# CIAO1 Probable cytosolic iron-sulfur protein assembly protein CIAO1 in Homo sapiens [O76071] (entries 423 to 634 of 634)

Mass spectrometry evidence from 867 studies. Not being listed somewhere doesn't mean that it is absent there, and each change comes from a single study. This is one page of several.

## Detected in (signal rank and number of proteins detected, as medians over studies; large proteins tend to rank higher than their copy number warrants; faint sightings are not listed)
  HFFF-TERT fibroblasts — rank 3200 of 6900 (2 studies, 2900 to 3400)
  HK-2 cells — rank 2600 of 4600 (2 studies, 2200 to 3000)
  iPSC-derived neuronal cells — rank 3400 of 7600 (1 study)
  pancreas — rank 3100 of 6400 (2 studies, 1700 to 4400)
  DKFZ-BT40 cells — rank 2900 of 5600 (1 study)
  NCI-H838 cells — rank 2200 of 3100 (1 study)
  esophagus — rank 3000 of 5900 (2 studies, 2800 to 3100)
  tumor pericytes — rank 2900 of 5600 (1 study)
  SK-N-SH cells — rank 2200 of 3300 (1 study)
  neurons — rank 3000 of 5800 (1 study)
  HFFF-TERT fibroblasts (Homo sapiens with Vaccinia virus) — rank 3200 of 6900 (2 studies, 2900 to 3600)
  SW1463 cells — rank 3600 of 8600 (1 study)
  HUVEC-CS cells — rank 3000 of 5900 (1 study)
  ovarian clear cell carcinoma cells — rank 3100 of 6100 (1 study)
  HGEK-16 gingival keratinocytes (Homo sapiens with Aggregatibacter aphrophilus) — rank 2300 of 3300 (1 study)
  umbilical vein endothelial cells — rank 3100 of 6200 (2 studies, 2500 to 3700)
  SaOS-2 cells — rank 2900 of 5400 (2 studies, 2300 to 3500)
  head and neck squamous cell carcinoma tumor — rank 3800 of 9200 (1 study)
  NB1 cells — rank 3600 of 8300 (2 studies, 3100 to 4100)
  CD8+ CAR-T cells — rank 3200 of 6400 (1 study)
  Ewing sarcoma xenograft tumors (Homo sapiens with Mus musculus) — rank 3000 of 5600 (1 study)
  DKFZ-BT66 cells — rank 3000 of 5700 (1 study)
  skull — rank 2800 of 5100 (1 study)
  MelJuSo cells — rank 3200 of 6700 (1 study)
  pancreatic tumor — rank 3600 of 8200 (2 studies, 3300 to 3900)
  high-grade glioma — rank 2700 of 4600 (1 study)
  cardiac fibroblasts — rank 2500 of 3900 (1 study)
  ovarian tumor — rank 3400 of 7300 (3 studies, 2600 to 3600)
  coronary artery endothelial cells — rank 2800 of 4700 (3 studies, 1900 to 2800)
  pericytes (Homo sapiens with Severe acute respiratory syndrome coronavirus 2) — rank 3200 of 6500 (1 study)
  breast tumor — rank 2700 of 4600 (1 study)
  endothelial colony forming cells — rank 3700 of 8300 (1 study)
  cancer cell lines — rank 3300 of 6600 (1 study)
  Expi293F cells — rank 2400 of 3400 (1 study)
  EA.hy926 cells — rank 3600 of 7900 (2 studies, 1700 to 5500)
  medulloblastoma — rank 3500 of 7700 (2 studies, 2600 to 4500)
  TT cells — rank 3600 of 8100 (1 study)
  patient-derived glioblastoma cells — rank 2600 of 4100 (1 study)
  T24 cells — rank 3600 of 7700 (2 studies, 2400 to 4700)
  myotubes — rank 2800 of 4800 (1 study)
  Huh7 xenograft tumor (Homo sapiens with Mus musculus) — rank 2700 of 4400 (1 study)
  liver sinusoidal endothelial cells — rank 3400 of 6800 (1 study)
  coronary artery smooth muscle cells — rank 2600 of 4000 (1 study)
  renal proximal tubular epithelial cells — rank 3500 of 7500 (1 study)
  pluripotent stem cells — rank 3100 of 5600 (1 study)
  neuroblastoma cells — rank 2500 of 3800 (1 study)
  pluripotent stem cell-derived neurons — rank 2600 of 4100 (1 study)
  SEM cells — rank 3700 of 8100 (1 study)
  cortical organoids — rank 3200 of 6100 (1 study)
  renal proximal tubular epithelial cells (Homo sapiens with BK polyomavirus) — rank 3600 of 7500 (1 study)
  LM2 cells — rank 3600 of 7400 (1 study)
  Hep3B2.1-7 cells — rank 3400 of 6600 (1 study)
  SK-OV-3 cells — rank 2900 of 4900 (2 studies, 2700 to 3200)
  A549 cells (Homo sapiens with Influenza B virus) — rank 3100 of 5300 (1 study)
  giant cell tumor of bone cells — rank 3500 of 7000 (1 study)
  HFFF2 cells (Homo sapiens with Human betaherpesvirus 5) — rank 3500 of 6800 (1 study)
  kidney cortex — rank 3300 of 6200 (1 study)
  gastric cancer cell lines — rank 3700 of 7500 (1 study)
  fibroblasts (Homo sapiens with Murine respirovirus) — rank 3600 of 7300 (1 study)
  exocrine pancreas — rank 3200 of 5800 (2 studies, 2600 to 3800)
  iPSC-derived dopaminergic neurons — rank 4000 of 8800 (1 study)
  AMO-1 cells — rank 3100 of 5300 (1 study)
  articular chondrocytes — rank 3600 of 7200 (1 study)
  colon — rank 2800 of 4400 (3 studies, 2800 to 3300)
  midbrain organoids — rank 3400 of 6300 (1 study)
  cervical squamous cell carcinoma cells — rank 3400 of 6300 (1 study)
  Huh7 cells (Homo sapiens with MERS coronavirus) — rank 3600 of 6900 (1 study)
  LS1034 cells — rank 3800 of 7900 (1 study)
  Hs 578T cells — rank 3200 of 5500 (1 study)
  hepatic stellate cells — rank 3400 of 6400 (1 study)
  pancreatic islets — rank 3300 of 5800 (2 studies, 3000 to 3600)
  HCT-15 cells — rank 3300 of 5900 (2 studies, 3200 to 3500)
  THP-1 macrophages (Homo sapiens with Vaccinia virus) — rank 3700 of 7200 (1 study)
  prostate cancer cells — rank 4000 of 8400 (2 studies, 3100 to 4900)
  dermal lymphatic endothelial cells — rank 3000 of 4600 (1 study)
  SK-N-BE(2) cells (Homo sapiens with Human alphaherpesvirus 3) — rank 3300 of 5600 (1 study)
  VL-17A cells — rank 3400 of 6100 (1 study)
  telencephalic organoids — rank 3400 of 5900 (1 study)
  SK-N-SH cells (Homo sapiens with Severe acute respiratory syndrome coronavirus 2) — rank 3000 of 4600 (1 study)
  osteosarcoma cells — rank 3700 of 7100 (1 study)
  tonsil — rank 3100 of 5000 (1 study)
  iPSC-derived neural cells — rank 4000 of 8300 (1 study)
  embryoid bodies — rank 3800 of 7200 (1 study)
  K029A cells — rank 3600 of 6600 (1 study)
  HFFF-TERT fibroblasts (Homo sapiens with Human betaherpesvirus 5) — rank 3800 of 7000 (2 studies, 3600 to 3900)
  Huh7 cells (Homo sapiens with SARS coronavirus) — rank 3600 of 6500 (1 study)
  osteoblasts — rank 3800 of 7100 (1 study)
  iPSC-derived astrocytes (Homo sapiens with JC polyomavirus) — rank 3900 of 7600 (1 study)
  SNU-423 cells — rank 3700 of 6600 (1 study)
  BT-20 cells — rank 3500 of 6000 (2 studies, 2700 to 4300)
  synovial membrane — rank 3800 of 7000 (1 study)
  temporal cortex — rank 3300 of 5300 (1 study)
  TIG-3 cells — rank 3700 of 6700 (1 study)
  nasal epithelium ALI culture (Homo sapiens with Severe acute respiratory syndrome coronavirus 2) — rank 3000 of 4300 (1 study)
  SU.86.86 cells — rank 4100 of 7900 (1 study)
  KM12 cells — rank 3800 of 6700 (1 study)
  iPSC-derived cardioids — rank 3100 of 4600 (1 study)
  HFFF2 cells — rank 3800 of 6700 (1 study)
  synovial fibroblasts — rank 3600 of 6000 (1 study)
  prostate cancer organoids — rank 3900 of 7100 (1 study)
  transplanted colon organoids — rank 3900 of 6700 (1 study)
  bone marrow mesenchymal stem cells — rank 4000 of 7100 (1 study)
  bone marrow mesenchymal stromal cells — rank 3600 of 5800 (1 study)
  urothelial cells — rank 4100 of 7500 (1 study)
  urothelial cells (Homo sapiens with BK polyomavirus) — rank 4100 of 7500 (1 study)
  kidney tubules — rank 3400 of 5000 (1 study)
  ARPE-19 cells — rank 3900 of 6600 (2 studies, 3200 to 4500)
  TEX cells — rank 3900 of 6800 (1 study)
  brain — rank 3600 of 5500 (2 studies, 2800 to 4300)
  KM12L4a cells — rank 3700 of 5600 (1 study)
  pancreatic neuroendocrine neoplasm — rank 4100 of 7000 (1 study)
  BT-549 cells — rank 4100 of 7000 (3 studies, 2100 to 4300)
  breast — rank 4000 of 6600 (2 studies, 3800 to 4300)
  medulloblastoma tumor — rank 4600 of 8300 (1 study)
  SKOV3-IP1 cells — rank 4000 of 6300 (1 study)
  astrocytes (Homo sapiens with Severe acute respiratory syndrome coronavirus 2) — rank 3800 of 5600 (1 study)
  astrocytes (Homo sapiens with Human immunodeficiency virus 1 with Severe acute respiratory syndrome coronavirus 2) — rank 3800 of 5600 (1 study)
  foreskin fibroblasts — rank 4400 of 7200 (1 study)
  KYSE-270 cells — rank 4700 of 8300 (1 study)
  VCaP cells — rank 4400 of 7100 (1 study)
  HaCaT cells (Homo sapiens with Human alphaherpesvirus 1) — rank 4000 of 5800 (1 study)
  N/TERT-1 keratinocytes — rank 4400 of 6900 (1 study)
  LNCaP AI cells — rank 4400 of 6700 (1 study)
  hippocampal graft (Homo sapiens with Mus musculus) — rank 4800 of 7600 (1 study)
  metastatic pancreatic ductal adenocarcinoma tumor — rank 4700 of 7000 (1 study)
  prefrontal cortex — rank 5300 of 8500 (1 study)
  valve interstitial cells — rank 5200 of 7600 (1 study)

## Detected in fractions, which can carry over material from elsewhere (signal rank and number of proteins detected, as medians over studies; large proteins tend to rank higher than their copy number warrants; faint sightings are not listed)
  HEK293T cells, gel filtration complex fractions — rank 350 of 1500 (1 study)
  IMR-90 cells, insoluble fraction — rank 780 of 7300 (1 study)
  HEK293F cells, cytoplasm — rank 960 of 5700 (1 study)
  HEK293 cells, polysome fractions 9-10 — rank 720 of 2900 (1 study)
  fibroblasts, cytosol (Homo sapiens with Murine respirovirus) — rank 1100 of 5900 (1 study)
  SW480 cells, culture medium — rank 1100 of 5100 (1 study)
  MDA-MB-231 cells, cytosol — rank 1000 of 4200 (1 study)
  fibroblasts, cytosol — rank 1300 of 6100 (1 study)
  Jurkat cells, extracellular vesicles — rank 1300 of 4600 (1 study)
  NGP cells, plasma membrane — rank 1400 of 5500 (1 study)
  engineered vascular tissue, ECM-enriched extract (guanidine) — rank 2300 of 7800 (1 study)

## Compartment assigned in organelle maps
  cytosol — U2OS cells, Flp-In 293 cells, HEK293 cells, SGBS adipocytes, SGBS preadipocytes, THP-1 cells, iPSC-CMs, A549 cells

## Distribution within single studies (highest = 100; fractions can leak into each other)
  U-937 cells 100, HL-60 cells 96, Kasumi-1 cells 96, ME-1 cells 84, down to SET-2 cells 33
  COR-L24 cells 100, TT cells 75, SU.86.86 cells 51, KYSE-270 cells 33
  K562 cells 100, MCF7 cells 93, SK-MEL-147 cells 88, A431 cells 86, down to BLM cells 44
  Panc 10.05 cells 100, PANC-1 cells 68, SW1990 cells 67, AsPC-1 cells 67, down to HPAC cells 44
  PLC/PRF/5 cells 100, HuH-1 cells 84, HLE cells 80, HepG2 cells 78, down to PH5CH-LTm cells 45
  fractions of neural stem cells: cytosol 100, whole 81, nucleus 26

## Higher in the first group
  surgically resected breast tissue from patients with triple-negative breast cancer; triple-negative breast tumor vs matched adjacent non-tumor tissue: 1.5× (n=9)
  human Calu-3 cells; SARS-CoV-2 infection (24 h) vs mock: 1.3× (n=3)
  human gingival fibroblasts cultured in vitro; HSV-1 infection 72 h vs 0 h: 1.6× (n=3)
  human HEK293T cells; MG132 vs DMSO in cysteine-free medium: 1.7× (n=4)
  CD34-positive hematopoietic stem cells from mobilized peripheral blood of healthy donors, expanded in vitro; 14 days on 2D polystyrene vs day 0: 1.8× (n=4)
  H9 human embryonic stem cells differentiating into induced neurons by NGN2 induction; day 1 vs day 0 of neuronal differentiation: 1.7× (n=2)
  H9 human embryonic stem cells differentiating into induced neurons by NGN2 induction; day 2 vs day 0 of neuronal differentiation: 1.7× (n=2)
  H9 human embryonic stem cells differentiating into induced neurons by NGN2 induction; day 4 vs day 0 of neuronal differentiation: 1.5× (n=2)
  H9 human embryonic stem cells differentiating into induced neurons by NGN2 induction; day 8 vs day 0 of neuronal differentiation: 1.5× (n=2); this study has 2 more such comparisons
  human K562 chronic myeloid leukemia cells and their imatinib-resistant derivative ImR; imatinib-resistant ImR vs parental K562, both drug-free: 1.4× (n=4)
  human MCF-7 breast cancer cells FACS-sorted from 3D spheroids; co-culture with neural progenitor cells vs spheroids alone: 1.4× (n=4)
  in vitro differentiated human SGBS adipocytes; rosiglitazone vs DMSO (8 days): 1.6× (n=3)
  human SKBR3 cells; 10-fold excess cysteine vs complete medium (24 h): 1.7× (n=3)

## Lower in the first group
  human bone marrow reticulocytes vs human circulating reticulocytes isolated from peripheral blood; bone marrow (immature) reticulocytes vs circulating reticulocytes: quantified only in circulating reticulocytes (n=4)
  human cerebral organoids derived from stem cells; day 25 vs day 0 of differentiation: 1.5× (n=4)
  human cerebral organoids derived from stem cells; day 43 vs day 0 of differentiation: 1.6× (n=4)
  human NCI-H1299 lung adenocarcinoma cells; PFN1 overexpression vs empty vector: 1.9× (n=3)
  human HEK293 cells; MRPS27 knockout vs wild type: 1.6× (n=4)
  human HEK293 cells; cycloheximide (100 µg/ml, 24 h) vs DMSO: 1.3× (n=3)
  human HEK293 cells; CC-885 (1 µM, 24 h) vs DMSO: 1.3× (n=3)
  human HFFF-TERT fibroblasts; MG132 (from 2 h after infection) vs no MG132, in vaccinia virus infection at 12 h: 1.3× (n=3)
  human imBMEP-A immortalized bone marrow erythroid progenitor cells; day 7 vs day 0 of differentiation: 1.9× (n=8)
  human iPSC-derived NGN2-induced glial-free excitatory neurons (igNeurons) differentiated from iPSCs; day 40 neurons vs undifferentiated iPSCs: 1.8× (n=3)
  human induced pluripotent stem cells 201B7 vs human dermal fibroblasts HDF1388 in culture; iPSC 201B7 vs parental dermal fibroblasts: 3.3× (n=3)
  human iPSC-derived cardiomyocytes; day 60 vs day 5 of maturation, cTnC D65A mutant: 2.5× (n=3)
  human Ff-I01 iPSCs differentiated into hepatocyte-like cells in 2D culture; day 7 of differentiation vs day 0 iPSCs: 1.7× (n=3)
  human Ff-I01 iPSCs differentiated into hepatocyte-like cells in 2D culture; day 9 of differentiation vs day 0 iPSCs: 1.7× (n=3)
  human Ff-I01 iPSCs differentiated into hepatocyte-like cells in 2D culture; day 11 of differentiation vs day 0 iPSCs: 1.8× (n=3)
  human Ff-I01 iPSCs differentiated into hepatocyte-like cells in 2D culture; day 13 of differentiation vs day 0 iPSCs: 1.9× (n=3)
  human Ff-I01 iPSCs differentiated into hepatocyte-like cells in 2D culture; day 17 of differentiation vs day 0 iPSCs: 2.1× (n=2)
  human jejunal enteroids derived from adult stem cells; basal-out suspension culture vs Matrigel culture, both in differentiation medium for 6 days: 2.3× (n=4)
  human K562 cells with SNORD127 gene inactivated; PMA vs untreated, in SNORD127-inactivated cells: 1.6× (n=3)
  formalin-fixed paraffin-embedded liver tissue from patients with hepatocellular carcinoma; lymphocyte-rich hepatocellular carcinoma vs adjacent normal tissue: 1.6× (n=13)
  human LNCaP prostate cancer cells vs human RWPE-1 benign prostate epithelial cells; LNCaP prostate cancer cells vs benign RWPE-1 cells, both in MEM: 1.7× (n=3)
  human LX2 hepatic stellate cells; A-83-01 vs no inhibitor, both with TGFb: 1.5× (n=3)
  human SH-SY5Y neuroblastoma cells; retinoic acid in 10% FBS for 6 days vs undifferentiated: 1.5× (n=3)
  culture supernatant of human THP-1 cells; TNF plus cycloheximide (24 h) vs before treatment: 1.9× (n=4)
  human U251 glioblastoma cells under continuous temozolomide treatment; temozolomide for 6 days vs untreated: 1.5× (n=5)

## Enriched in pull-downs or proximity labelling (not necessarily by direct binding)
  anti-FLAG pull-downs from human HaCaT keratinocytes expressing FLAG-tagged dengue virus envelope protein; wild-type envelope pull-down vs control pull-down: quantified only in HaCaT WT E (n=3)
  anti-FLAG pull-downs from human HaCaT keratinocytes expressing FLAG-tagged dengue virus envelope protein; E273T envelope pull-down vs control pull-down: quantified only in HaCaT E273T (n=3)
  Sec61b pull-downs from human HEK293 cells; wild-type Sec61b pull-down vs control pull-down: 30× (n=2)
  Sec61b pull-downs from human HEK293 cells; wild-type Sec61b pull-down with ER stress-inducing drug vs control pull-down: 34× (n=2)
  anti-HA immunoprecipitates from human HEK293 cells stably expressing GFP or HA-tagged mouse iRhom2; wild-type iRhom2-3xHA pull-down vs GFP control: 3.5× (n=3)
  anti-FLAG immunoprecipitates from human HEK293 cells expressing FLAG-PYROXD1 vs anti-FLAG immunoprecipitates from human HEK293 cells (parental); FLAG-PYROXD1 pull-down vs parental control, without NADP+: 7.4× (n=3)
  anti-FLAG immunoprecipitates from human HEK293 cells expressing FLAG-PYROXD1 vs anti-FLAG immunoprecipitates from human HEK293 cells (parental); FLAG-PYROXD1 pull-down vs parental control, with NADP+: 3.2× (n=3)
  pull-downs from the cytoplasmic fraction of DSP-crosslinked human HEK293-F cells; anti-CCT3 IP vs mock IgG IP, cytoplasmic fraction: quantified only in cytoplasm CCT3 (n=4)
  pull-downs from the nuclear fraction of DSP-crosslinked human HEK293-F cells; anti-CCT3 IP vs mock IgG IP, nuclear fraction: quantified only in nucleus CCT3 (n=4)
  Strep affinity pull-downs from human HEK293T cells; TwinStrep-AMPK alpha1 pull-down vs vector control pull-down: 6.2× (n=3)
  anti-HA pull-downs from human HEK293T cells; full-length HA-NS1 (PR8, S103/I106, G184) pull-down vs untransfected control: quantified only in NS1 R/SI/G (n=4)
  streptavidin pull-downs of APEX2-labelled proteins from doxycycline-induced human HEK293T cells expressing APEX2 fusion constructs; wild-type TTP-APEX2 pull-down vs GFP-APEX2 control: 2× (n=3)
  anti-Flag pull-downs from human HEK293T cells; Flag-p62 pull-down vs empty vector pull-down: quantified only in Flag-p62 (n=3)
  RNA-binding protein pull-downs from human Jurkat T cells co-incubated with EVs from RBE cells; EV RNA-tagged pull-down vs control, 1 h co-incubation: 2.5× (n=3)
  RNA-binding protein pull-downs from human Jurkat T cells co-incubated with EVs from RBE cells; EV RNA-tagged pull-down vs control, 3 h co-incubation: 6.3× (n=3)
  RNA-binding protein pull-downs from human Jurkat T cells co-incubated with EVs from RBE cells; EV RNA-tagged pull-down vs control, 5 h co-incubation: 5.1× (n=3)
  streptavidin pull-downs from human cells with doxycycline-induced NRAS Q61R expression after 14 days of senescence induction; 673A-Ald probe pull-down vs DMSO no-probe control: quantified only in 673A-Ald probe (n=4)
  streptavidin pull-downs of APEX-biotinylated proteins from tetracycline-induced human U2OS cells under sodium arsenate stress; G3BP1-APEX vs NES-APEX pull-down, both with QUMA-1 and arsenate stress: 2.6× (n=4)
  immunoprecipitates from human U2OS cells; MCL1 pull-down vs control IgG, in control siRNA cells: quantified only in MCL1 IP, control siRNA (n=3)
  immunoprecipitates from human U2OS cells; MCL1 pull-down vs control IgG, in HUWE1 siRNA cells: quantified only in MCL1 IP, HUWE1 knockdown (n=3)

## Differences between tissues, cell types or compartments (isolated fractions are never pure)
  Homo sapiens; primary adipocytes vs stromal vascular fraction: 1.6× lower (n=7)
  Homo sapiens CD4+ T cells; nucleus vs cytosol, resting cells: 2× lower (n=3)
  Homo sapiens CD4+ T cells; membrane/organelle fraction vs cytosol, resting cells: 2.9× lower (n=3)
  Homo sapiens HEK293F cells; nuclear fraction vs cytoplasmic fraction: 1.7× lower (n=4)
  Homo sapiens; HT-29 cells vs iPSCs: 1.6× higher (n=3)
  Homo sapiens; KURAMOCHI vs CAOV3 cells: 1.6× lower (n=6)
  human neural stem cells; nucleus vs whole cell input: 2.8× lower (n=4)
  human neural stem cells; nucleus vs cytosol: 3.7× lower (n=4)
  Homo sapiens; PC3 vs 22RV1 cells, both vehicle controls in full medium: 3.3× higher (n=2)